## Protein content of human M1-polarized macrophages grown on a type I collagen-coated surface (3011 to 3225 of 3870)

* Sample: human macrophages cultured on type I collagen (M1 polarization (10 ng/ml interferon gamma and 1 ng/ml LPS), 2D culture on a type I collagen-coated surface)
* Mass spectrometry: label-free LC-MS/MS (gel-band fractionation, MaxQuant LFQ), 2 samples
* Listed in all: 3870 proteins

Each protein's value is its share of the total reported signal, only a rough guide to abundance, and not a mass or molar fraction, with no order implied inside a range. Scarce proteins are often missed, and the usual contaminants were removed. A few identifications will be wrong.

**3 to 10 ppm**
ABCF3; ACSF3; ADD1; ALG1; ALOX15B; ANKS1A; AP5B1; APAF1; ARAF; ARFIP1; ARHGEF18; ARHGEF6; ARID1A; ARIH2; ARR3; ASL; ASPSCR1; ATG9A; ATL2; ATP2C1; ATXN10; AZGP1.
B3GAT3; BACH1; BCCIP; BCKDHA; BECN1; BICD2; BORCS6; CALCOCO2; CARD9; CC2D1B; CCS; CD300LF; CD33; CDK11B; CHCHD4; CIAPIN1; CLPX; CLYBL; CMTR1; CNOT9; COG1; COL6A3.
COX15; CPSF3; CRAT; CYFIP2; CYP1B1; DAP3; DCTN6; DFFA; DGLUCY; DHRSX; DPF2; ELAC2; ELMOD2; EPHB2; ERMP1; F13A1; FAR2; FBXO7; FGD4; FHIP2A; FN1; FRMD8.
GALNT7; GAR1; GGPS1; GIT1; GMDS; GOLGA5; GPR89B/GPR89A; GRAMD4; HBS1L; HDAC2; HDAC6; HEATR5A; HS2ST1; HTATSF1; HTRA2; IGBP1; INTS3; IRAK2; IRF2BPL; JAK1; LARP4B; LEMD3.
LILRB5; LIMD1; MAN1B1; MEAK7; MGMT; MIEN1; MINK1; MIOS; MLST8; MMP14; MPEG1; MPI; MPO; MRAS; MRPL14; MRPL17; MRPL44; MRPS17; MRPS31; MRPS7; MRRF; MTFP1.
MTHFD1L; MTMR14; MTX2; MYBBP1A; MYH1; NAA25; NASP; NDUFAF2; NDUFAF4; NPTN; NUP50; OAT; OSBPL9; P3H1; PADI2; PAF1; PBXIP1; PCIF1; PDAP1; PDCD4; PDIA5; PDP1.
PEX16; PFDN1; PIGT; PLD1; POLDIP2; PPID; PPP1R12C; PROS1; PTCD3; PTER; PTPN18; PTPN9; PTPRO; PUM1; PURB; cDNA FLJ31479 fis, clone NT2NE2001634, moderately similar to NADH-UBIQUINONE OXIDOREDUCTASE 9 KD SUBUNIT (Q96DP0); RAB39A; RABEP1; RABL6; RBM10; RBM12; RBM4/RBM4B.
RBM42; RELCH; RHBDD1; RIMOC1; RIPK1; RNF14; RNF7; ROGDI; RRP9; RSF1; SAP18; SBF2; SEPHS2; SGK3; SH3GLB2; SIPA1L1; SLC16A1; SLC25A40; SLC35E1; SLC36A1; SLC44A1; SMARCD2.
SNCA; SNW1; SORT1; SP100; SPAST; SPECC1; SRM; STUB1; STX10; SYNRG; TCHH; THBS1; THEM6; TMEM135; TMEM38B; TMEM41B; TMPPE; TNFAIP3; TOR2A; TRAPPC10; TRAPPC11; TSPAN14.
TST; TXNL4A; UBE2G2; UBE2H; UBE2J1; UBQLN1; UBR1; UBTF; UFSP2; UQCC2; VIPAS39; VIRMA; VPS4A; YME1L1; YTHDF2; ZNF185; ZNFX1.